## Proteins co-purifying with FLAG-tagged MBD2b from human Expi293F nuclear extracts

Human Expi293F cells were transiently transfected with FLAG-tagged MBD2b. Their nuclear extracts were subjected to anti-FLAG affinity purification, and the captured proteins were compared with control anti-FLAG pull-downs. MBD2b is the shorter isoform of the methyl-CpG-binding protein MBD2; it lacks the N-terminal glycine–arginine-rich region but keeps the domains that join the NuRD chromatin remodelling and deacetylase complex.

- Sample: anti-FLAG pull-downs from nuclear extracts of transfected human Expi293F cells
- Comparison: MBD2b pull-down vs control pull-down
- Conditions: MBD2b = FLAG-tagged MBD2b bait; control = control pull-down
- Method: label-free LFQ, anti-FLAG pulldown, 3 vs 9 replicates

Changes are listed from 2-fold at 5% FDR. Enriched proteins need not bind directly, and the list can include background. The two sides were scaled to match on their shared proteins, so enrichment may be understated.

Of 157 proteins tested, 10 were enriched.

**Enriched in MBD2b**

| Symbol | Protein name | Fold | Same direction in |
| --- | --- | --- | --- |
| RBBP7 | Histone-binding protein RBBP7 | 470x | 3/3 |

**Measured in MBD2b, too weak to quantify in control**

| Gene | Protein | Replicates detected |
| --- | --- | --- |
| MTA1 | Metastasis-associated protein MTA1 | 3/3 |
| MBD2 | Methyl-CpG-binding domain protein 2 | 3/3 |
| MTA2 | Metastasis-associated protein MTA2 | 3/3 |
| HDAC1 | Histone deacetylase 1 | 3/3 |
| HDAC2 | Histone deacetylase 2 | 3/3 |
| GATAD2A | Transcriptional repressor p66-alpha | 3/3 |
| GATAD2B | Transcriptional repressor p66-beta | 3/3 |
| MTA3 | Metastasis-associated protein MTA3 | 3/3 |
| RBBP4 | Histone-binding protein RBBP4 | 3/3 |

The enriched proteins include the deacetylase and histone-binding core of NuRD (MTA1, MTA2 and MTA3, HDAC1 and HDAC2, RBBP4 and RBBP7), together with GATAD2A and GATAD2B.